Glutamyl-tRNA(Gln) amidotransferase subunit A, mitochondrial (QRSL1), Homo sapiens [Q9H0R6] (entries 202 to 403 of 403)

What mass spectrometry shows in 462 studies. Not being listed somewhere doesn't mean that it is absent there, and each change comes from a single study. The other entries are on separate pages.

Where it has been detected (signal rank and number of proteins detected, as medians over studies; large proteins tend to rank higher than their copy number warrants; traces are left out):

OVCAR-8 cells [rank 3800 of 6600 (1 study)]
H9 embryonic stem cells [rank 3200 of 4600 (1 study)]
patient-derived tumoroids [rank 3900 of 6600 (1 study)]
MM6 cells [rank 3600 of 5900 (1 study)]
cerebral organoids [rank 4100 of 7500 (3 studies, 2700 to 4900)]
QBI-293 cells [rank 4000 of 7000 (1 study)]
N/TERT keratinocytes [rank 3200 of 4700 (1 study)]
brain endothelial cells [rank 4400 of 8500 (1 study)]
A549 cells [rank 4100 of 7300 (16 studies, middle half 3400 to 4600)]
HaCaT cells [rank 4400 of 8400 (3 studies, 3000 to 5000)]
pericytes [rank 3800 of 6500 (1 study)]
induced neurons [rank 4200 of 7600 (3 studies, 3000 to 4800)]
MD55A3 cells [rank 4200 of 7700 (1 study)]
A549-ACE2 cells (Homo sapiens with Severe acute respiratory syndrome coronavirus 2) [rank 3800 of 6300 (1 study)]
KURAMOCHI cells [rank 3400 of 5100 (1 study)]
A2780 cells [rank 4200 of 7600 (2 studies, 3700 to 4700)]
ME-1 cells [rank 3700 of 5800 (1 study)]
lung endothelial cells [rank 4400 of 8500 (1 study)]
Mono-Mac-6 cells [rank 3700 of 6000 (1 study)]
OV81.2 cells [rank 4100 of 7200 (1 study)]
kidney endothelial cells [rank 4500 of 8500 (1 study)]
iPSC-derived cardiac cells [rank 4000 of 6800 (1 study)]
pericytes (Homo sapiens with Severe acute respiratory syndrome coronavirus 2) [rank 3900 of 6500 (1 study)]
KBM-7 cells [rank 4200 of 7500 (1 study)]
brain [rank 3600 of 5500 (2 studies, 3300 to 4000)]
HMC3 cells [rank 4400 of 8100 (2 studies, 3300 to 5400)]
pericytes (Homo sapiens with Human immunodeficiency virus 1 with Severe acute respiratory syndrome coronavirus 2) [rank 3900 of 6500 (1 study)]
NCI-H292 cells [rank 3800 of 6000 (1 study)]
valve interstitial cells [rank 4300 of 7600 (1 study)]
cholangiocytes [rank 4200 of 7500 (1 study)]
interventricular septum [rank 3600 of 5400 (1 study)]
LM2 cells [rank 4200 of 7400 (1 study)]
liver endothelial cells [rank 4500 of 8400 (1 study)]
LP-1 cells [rank 4500 of 8100 (1 study)]
SW620 cells [rank 4100 of 6800 (3 studies, 3400 to 5200)]
HUVEC [rank 4600 of 8500 (3 studies, 3600 to 5900)]
neural stem cells [rank 4500 of 8400 (2 studies, 4500 to 4600)]
medulloblastoma [rank 4200 of 7200 (1 study)]
iPSC-derived dopaminergic neurons [rank 4700 of 8800 (1 study)]
blood outgrowth endothelial cells [rank 4600 of 8300 (1 study)]
induced hepatocytes [rank 3800 of 5900 (1 study)]
EA.hy926 cells [rank 4400 of 7900 (2 studies, 4300 to 4500)]
BLM cells [rank 4400 of 7700 (1 study)]
HFFF-TERT fibroblasts [rank 4200 of 6900 (2 studies, 3600 to 4700)]
GAMG cells [rank 4200 of 7000 (2 studies, 3900 to 4500)]
MelJuSo cells [rank 4100 of 6700 (1 study)]
cultured cancer cells [rank 4600 of 8300 (1 study)]
HFFF-TERT fibroblasts (Homo sapiens with Vaccinia virus) [rank 4200 of 6900 (2 studies, 3700 to 4700)]
PL-21 cells [rank 3800 of 5700 (1 study)]
iPSC-derived endothelial cells [rank 4100 of 6700 (1 study)]
pluripotent stem cells [rank 3800 of 5600 (1 study)]
UT-7 cells [rank 3900 of 5900 (1 study)]
articular chondrocytes [rank 4300 of 7200 (1 study)]
CD4+ T cells [rank 4500 of 7700 (2 studies, 3500 to 5400)]
NCI-H1975 cells [rank 4500 of 7900 (1 study)]
astrocytes (Homo sapiens with Human immunodeficiency virus 1 with Severe acute respiratory syndrome coronavirus 2) [rank 3800 of 5600 (1 study)]
glioblastoma cells [rank 4800 of 8700 (2 studies, 4000 to 5500)]
iPSC-derived neuronal cells [rank 4500 of 7600 (1 study)]
astrocytes [rank 3800 of 5600 (1 study)]
cardiac endothelial cells [rank 4700 of 8400 (1 study)]
renal proximal tubular epithelial cells (Homo sapiens with BK polyomavirus) [rank 4400 of 7500 (1 study)]
SIG-M5 cells [rank 3900 of 5800 (1 study)]
HPAC cells [rank 4000 of 6100 (1 study)]
astrocytes (Homo sapiens with Severe acute respiratory syndrome coronavirus 2) [rank 3800 of 5600 (1 study)]
A375 cells [rank 4800 of 8600 (2 studies, 4600 to 4900)]
MRC-5 cells (Homo sapiens with Simian adenovirus Y25 with Severe acute respiratory syndrome coronavirus 2) [rank 4000 of 5900 (1 study)]
SNU-387 cells [rank 4100 of 6300 (2 studies, 3100 to 5000)]
ML-2 cells [rank 3900 of 5800 (1 study)]
liver sinusoidal endothelial cells [rank 4300 of 6800 (1 study)]
renal proximal tubular epithelial cells [rank 4500 of 7500 (1 study)]
LPS141 cells [rank 4700 of 8200 (1 study)]
MRC-5 cells [rank 4000 of 5900 (1 study)]
KG-1 cells [rank 4100 of 6000 (1 study)]
CD34+ hematopoietic stem/progenitor cells [rank 4400 of 7000 (1 study)]
SW1990 cells [rank 4400 of 7000 (1 study)]
T24 cells [rank 4600 of 7700 (2 studies, 3900 to 5400)]
DAOY cells [rank 4400 of 7000 (1 study)]
COR-L24 cells [rank 4900 of 8500 (1 study)]
urothelial cells (Homo sapiens with BK polyomavirus) [rank 4600 of 7500 (1 study)]
urothelial cells [rank 4600 of 7500 (1 study)]
A549-hACE2 cells [rank 4400 of 6700 (1 study)]
LX-2 cells [rank 4600 of 7300 (2 studies, 4500 to 4600)]
EOL-1 cells [rank 4100 of 5900 (1 study)]
NCI-H2030 cells [rank 4200 of 6200 (1 study)]
differentiated neural progenitor cells [rank 4100 of 5900 (1 study)]
A549-hACE2 cells (Homo sapiens with Severe acute respiratory syndrome coronavirus 2) [rank 4400 of 6700 (1 study)]
MM.1S cells [rank 4500 of 7000 (3 studies, 3000 to 4600)]
foreskin fibroblasts [rank 4600 of 7200 (1 study)]
osteosarcoma cells [rank 4600 of 7100 (1 study)]
jejunal enterocytes [rank 4300 of 6200 (1 study)]
MV4-11 cells [rank 4700 of 7400 (3 studies, 4600 to 5000)]
BJ-5ta cells [rank 4400 of 6400 (1 study)]
giant cell tumor of bone cells [rank 4600 of 7000 (1 study)]
colon organoids [rank 4800 of 7500 (1 study)]
mobilized peripheral blood CD34+ cells [rank 5100 of 8300 (1 study)]
HFFF2 cells (Homo sapiens with Human betaherpesvirus 5) [rank 4600 of 6800 (1 study)]
thoracic aorta [rank 4600 of 6800 (1 study)]
SW480 cells [rank 5000 of 7900 (5 studies, 4200 to 5600)]
ovarian tumor [rank 5300 of 8900 (1 study)]
jejunal enteroids [rank 4600 of 6700 (1 study)]
A-498 cells [rank 4900 of 7400 (1 study)]
skin fibroblasts [rank 4800 of 7300 (2 studies, 4000 to 5700)]
OPM-2 cells [rank 5200 of 8100 (1 study)]
leukemic stem/progenitor cells [rank 5100 of 7800 (1 study)]
bone marrow mesenchymal stem cells [rank 4800 of 7100 (1 study)]
Ewing sarcoma cells [rank 5000 of 7300 (1 study)]
skin organoid epidermis [rank 4900 of 7100 (1 study)]
lung [rank 5900 of 9800 (2 studies, 5400 to 6400)]
SK-MEL-147 cells [rank 5500 of 8000 (1 study)]
Merkel cell carcinoma xenograft tumor (Homo sapiens with Mus musculus) [rank 6500 of 11000 (1 study)]
PSN1 cells [rank 6200 of 8900 (1 study)]

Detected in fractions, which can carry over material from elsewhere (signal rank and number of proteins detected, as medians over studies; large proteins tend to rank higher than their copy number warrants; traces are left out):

K562 cells, mitochondria [rank 330 of 3100 (1 study)]
K562 cells, mitochondria soluble fraction [rank 450 of 2200 (1 study)]
HEK293T cells, mitochondria [rank 650 of 2700 (2 studies, 580 to 720)]
SH-SY5Y cells, mitochondria [rank 700 of 3000 (1 study)]
U2OS cells, mitochondria [rank 610 of 2100 (1 study)]
HEK293 cells, mitochondria [rank 740 of 2700 (3 studies, 310 to 2000)]
glioblastoma cells, mitochondria-associated membranes [rank 1500 of 7500 (1 study)]
HEK293F cells, cytoplasm [rank 1400 of 5700 (1 study)]
HCT116 cells, nucleus [rank 1300 of 4700 (1 study)]

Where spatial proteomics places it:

mitochondrion [Flp-In 293 cells, MRC-5 cells, fibroblasts, liver, HEK293 cells, SGBS adipocytes, THP-1 cells, iNeurons, A549 cells]
mitochondrial matrix [HEK293 cells, HCC827 cells, NCI-H322 cells, U251 cells]

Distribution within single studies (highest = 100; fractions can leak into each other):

autonomic ganglia cancer cell lines 100, biliary tract cancer cell lines 89, liver cancer cell lines 83, endometrium cancer cell lines 81, down to stomach cancer cell lines 49
HCC1937 cells 100, SK-BR-3 cells 87, BT-549 cells 65, LCC2 cells 65, down to HCC1187 cells 52
BT-20 cells 100, CAL-51 cells 90, HCC1419 cells 85, HCC38 cells 79, down to MDA-MB-157 cells 56
HCC2157 cells 100, HCC1937 cells 68, MDA-MB-468 cells 66, BT-549 cells 60, down to MDA-MB-231 cells 45
induced pluripotent stem cells 100, embryoid bodies 75, foreskin fibroblasts 48
HL-60 cells 100, SD-1 cells 65, MM6 cells 62, THP-1 cells 60, down to OCI-AML5 cells 24
SU.86.86 cells 100, KYSE-270 cells 69, TT cells 66, COR-L24 cells 39
PLC/PRF/5 cells 100, HLE cells 84, Hep3B cells 84, Huh7 cells 77, down to SNU-387 cells 22
Jurkat cells 100, SK-MEL-2 cells 92, K562 cells 84, A431 cells 71, down to SK-MEL-147 cells 33
Panc 10.05 cells 100, PANC-1 cells 92, AsPC-1 cells 85, HPAC cells 61, down to SW1990 cells 51
fractions of neural stem cells: cytosol 100, whole 86, nucleus 27
NOMO-1 cells 100, K562 cells 69, MOLM-16 cells 47
fractions of HEK293T cells: whole 100, microsomes 21, REEP5-positive ER membrane vesicles 13
fractions of MDA-MB-231 cells: motile vesicles 100, blebbisomes 42, large extracellular vesicles 34, small extracellular vesicles 8

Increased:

thalidomide-degrader-resistant vs parental [human A1847 ovarian cancer cells]: 1.7x (n=4)
triple-negative breast tumor vs matched adjacent non-tumor tissue [surgically resected breast tissue from patients with triple-negative breast cancer]: 1.6x (n=9)
30 days of differentiation vs undifferentiated stem cells [human neocortex-derived neuroepithelial stem cell cultures]: 3.4x (n=3)
60 days of differentiation vs undifferentiated stem cells [human neocortex-derived neuroepithelial stem cell cultures]: 4.7x (n=3)
90 days of differentiation vs undifferentiated stem cells [human neocortex-derived neuroepithelial stem cell cultures]: 4.7x (n=3)
120 days of differentiation vs undifferentiated stem cells [human neocortex-derived neuroepithelial stem cell cultures]: 3x (n=2)
FAM134A/B/C, TEX264 and CCPG1 quintuple knockout vs wild type [day-12 induced neurons derived from human H9 embryonic stem cells]: 1.3x (n=3)
CCPG1 loss added to FAM134A/B/C and TEX264 quadruple knockout (quintuple vs quadruple knockout) [day-12 induced neurons derived from human H9 embryonic stem cells]: 1.4x (n=3)
iPSC 201B7 vs parental dermal fibroblasts [human induced pluripotent stem cells 201B7 vs human dermal fibroblasts HDF1388 in culture]: 2.8x (n=3)
day 59 duct-like organoids vs day 13 pancreatic progenitors [pancreatic cells differentiated in vitro from human embryonic stem cell line HUES8]: 1.4x (n=3)
day 8 vs day 0 of neuronal induction, 3D culture [human ReNcell neural stem cells differentiated into neurons]: 1.4x (n=2)
day 18 vs day 0 of neuronal induction, 3D culture [human ReNcell neural stem cells differentiated into neurons]: 1.6x (n=2)
differentiation for 10 days vs undifferentiated, wild type [human SH-SY5Y neuroblastoma cells]: 1.5x (n=3)

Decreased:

day 43 vs day 0 of differentiation [human cerebral organoids derived from stem cells]: 1.7x (n=4)
day 70 vs day 0 of differentiation [human cerebral organoids derived from stem cells]: 2.1x (n=4)
day 120 vs day 0 of differentiation [human cerebral organoids derived from stem cells]: 2.2x (n=4)
GC7 vs untreated [human DU145 prostate cancer cells]: 2.7x (n=3)
embryoid bodies vs iPSCs [embryoid bodies differentiated from human hi12 iPSCs vs human hi12 induced pluripotent stem cells]: 1.3x (n=3)
embryoid body differentiation vs undifferentiated stem cells [embryoid bodies differentiated from human H9 embryonic stem cells vs human H9 embryonic stem cells]: 1.4x (n=3)
embryoid body differentiation vs undifferentiated stem cells [embryoid bodies differentiated from human HS980 embryonic stem cells vs human HS980 embryonic stem cells]: 1.4x (n=3)
COX6B1 knockout vs wild type [human HEK293 cells]: 1.6x (n=3)
induced hepatocytes vs iPSCs, both control [induced hepatocytes differentiated from human iPSCs in culture vs human induced pluripotent stem cells]: 1.9x (n=5)
Ngn2-induced neurons (18 days) vs hiPSCs [human hiPSC-derived Ngn2-induced neurons vs human hiPSCs]: 1.9x (n=2)
day 8 vs day 0 of neuronal differentiation [H9 human embryonic stem cells differentiating into induced neurons by NGN2 induction]: 1.6x (n=2)
day 10 vs day 0 of neuronal differentiation [H9 human embryonic stem cells differentiating into induced neurons by NGN2 induction]: 1.7x (n=2)
day 12 vs day 0 of neuronal differentiation [H9 human embryonic stem cells differentiating into induced neurons by NGN2 induction]: 1.4x (n=2)
iPSC-derived endothelial cells (day 21) vs undifferentiated iPSCs [human iPSC-derived endothelial cells vs human induced pluripotent stem cells]: 2.4x (n=3)
day 7 of neuronal differentiation vs undifferentiated iPSCs [human KOLF2.1J iPSCs differentiated into neurons in culture]: 1.9x (n=5)
day 10 of neuronal differentiation vs undifferentiated iPSCs [human KOLF2.1J iPSCs differentiated into neurons in culture]: 1.5x (n=5)
day 14 of neuronal differentiation vs undifferentiated iPSCs [human KOLF2.1J iPSCs differentiated into neurons in culture]: 1.6x (n=5)
day 21 of neuronal differentiation vs undifferentiated iPSCs [human KOLF2.1J iPSCs differentiated into neurons in culture]: 1.6x (n=5)
day 28 of neuronal differentiation vs undifferentiated iPSCs [human KOLF2.1J iPSCs differentiated into neurons in culture]: 2.1x (n=5)
day 1 vs day 0 of doxycycline-induced NGN3 differentiation [human NGN3-inducible iPSC-derived neurons (NGN3m line) differentiated in culture]: 1.6x (n=3)
day 3 vs day 0 of doxycycline-induced NGN3 differentiation [human NGN3-inducible iPSC-derived neurons (NGN3m line) differentiated in culture]: 1.5x (n=3)
day 4 of differentiation vs day 0 iPSCs [human Ff-I01 iPSCs differentiated into hepatocyte-like cells in 2D culture]: 1.6x (n=2)
day 9 of differentiation vs day 0 iPSCs [human Ff-I01 iPSCs differentiated into hepatocyte-like cells in 2D culture]: 1.4x (n=3)
day 11 of differentiation vs day 0 iPSCs [human Ff-I01 iPSCs differentiated into hepatocyte-like cells in 2D culture]: 1.4x (n=3)
MYLIP knockdown vs non-targeting control [lysosomes isolated by Lyso-IP from human K562 CRISPRi cells (total lysosomal extract)]: 1.4x (n=3)
long-term estrogen-deprived (LTED) cells in their own estrogen-free medium vs parental cells in normal medium [human MCF7 breast cancer cells]: 1.6x (n=3)
long-term estrogen deprivation vs parental regular medium [human MCF7 breast cancer cells]: 1.5x (n=3)
100 nM crenolanib vs DMSO control [human MOLM-14 acute myeloid leukemia cells]: 1.4x (n=3)
crenolanib plus HPI-1 combination vs DMSO control [human MOLM-14 acute myeloid leukemia cells]: 1.4x (n=3)
5 uM brequinar (7 days) vs DMSO [human PaTu-8902 pancreatic cancer cells]: 1.4x (n=3)
PC3 prostate cancer cells vs benign RWPE-1 cells, both in MEM [human PC3 prostate cancer cells vs human RWPE-1 benign prostate epithelial cells]: 2x (n=3)
day 3 vs day 0 of neuronal induction, 2D culture [human ReNcell neural stem cells differentiated into neurons]: 1.4x (n=2)
500 nM decitabine vs untreated [human SKOV3-IP1 ovarian cancer cells]: 1.5x (n=3)
hypoxia vs normoxia, both at pH 6.4 [human SW1222 colorectal cancer cells]: 1.5x (n=3)
temozolomide for 6 days vs untreated [human U251 glioblastoma cells under continuous temozolomide treatment]: 1.6x (n=5)
etoposide-resistant WERI-ETOR vs parental WERI-RB1 [human WERI-RB1 retinoblastoma cells]: quantified only in WERI-RB1 (n=5)

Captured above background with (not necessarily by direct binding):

MTS-APEX2 labelling pull-down vs negative control [streptavidin pull-downs of biotin-labelled proteins from human HEK293 cells expressing mitochondrial matrix-targeted APEX2]: quantified only in MTS-APEX2 (n=3)
eGFP-FAN1 pull-down vs parental cells without GFP-FAN1 [GFP-Trap pull-downs from nuclear-enriched extracts of human HEK293 Flp-In T-REx cells]: 4.5x (n=4)
AMP-Rlig1 pull-down vs bead control, unstressed cells [pull-downs with recombinant AMP-Rlig1 from lysates of human HEK293 Rlig1-knockout cells vs pull-downs with beads alone from lysates of human HEK293 Rlig1-knockout cells]: quantified only in AMP-Rlig1 (n=3)
K57A-Rlig1 pull-down vs bead control, menadione-treated cells [pull-downs with recombinant K57A-Rlig1 from lysates of human HEK293 Rlig1-knockout cells vs pull-downs with beads alone from lysates of human HEK293 Rlig1-knockout cells]: quantified only in K57A-Rlig1 (n=3)
EV RNA-tagged pull-down vs control, 3 h co-incubation [RNA-binding protein pull-downs from human Jurkat T cells co-incubated with EVs from RBE cells]: quantified only in EV RNA 3 h (n=3)

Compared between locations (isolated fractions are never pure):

membrane/organelle fraction vs cytosol, resting cells [Homo sapiens CD4+ T cells]: 5.1x higher (n=3)
fibroblasts vs iPSCs [Homo sapiens]: 2.1x lower (n=3)
foreskin fibroblasts vs H9 embryonic stem cells [Homo sapiens]: 1.4x lower (n=3)
foreskin fibroblasts vs HS980 embryonic stem cells [Homo sapiens]: 1.4x lower (n=3)
nuclear fraction vs cytoplasmic fraction [Homo sapiens HEK293F cells]: quantified only in cytoplasm input (n=4)
microsomes vs cell lysate [human HEK293T cells expressing cleavable epitope-tagged REEP5]: 4.4x lower (n=3)
HUVECs vs iPSCs [Homo sapiens]: 1.9x lower (n=3)
MoVes vs small EVs [extracellular vesicles from human MDA-MB-231 breast cancer cells]: 12x higher (n=3)
nucleus vs whole cell input [human neural stem cells]: 3.2x lower (n=4)
nucleus vs cytosol [human neural stem cells]: 3.7x lower (n=4)
SCC-25 cells vs HSC-6 cells [Homo sapiens]: 1.6x higher (n=3)